Title: Caenorhabditis elegans ben-1 (Tubulin beta chain)

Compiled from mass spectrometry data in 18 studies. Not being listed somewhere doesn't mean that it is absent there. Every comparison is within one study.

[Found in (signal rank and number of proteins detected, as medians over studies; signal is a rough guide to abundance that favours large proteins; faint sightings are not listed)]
• whole body: rank 810 of 4900 (4 studies, 520 to 1900)
• young adult: rank 1300 of 4900 (1 study)
• embryo: rank 990 of 1900 (1 study)
• dauer larva: rank 1300 of 3100 (1 study)
• larva: rank 1700 of 3300 (1 study)
• whole organism: rank 2000 of 4800 (4 studies, 170 to 2500)
• whole animal: rank 2000 of 4300 (5 studies, 62 to 3500)

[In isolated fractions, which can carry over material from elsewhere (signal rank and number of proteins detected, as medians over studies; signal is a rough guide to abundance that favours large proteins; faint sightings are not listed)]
• whole-animal lysate, insoluble fraction: rank 300 of 2700 (1 study)
• whole-animal lysate, soluble fraction: rank 620 of 4000 (1 study)

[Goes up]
• polysome fraction of Caenorhabditis elegans; GCN1 mutant vs wild type, young: 2-fold (n=3)
• insoluble protein aggregates from Caenorhabditis elegans; day 6 vs day 0, wild type: 2.5-fold (n=3)
• whole adult C. elegans worms; day 5 vs day 1 of adulthood, wild type: 1.6-fold (n=4)

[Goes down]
• soluble fraction of lysate from non-synchronized hsp-17 deletion Caenorhabditis elegans heated at 37 °C; added Sip1 vs no added chaperone: 1.8-fold (n=4)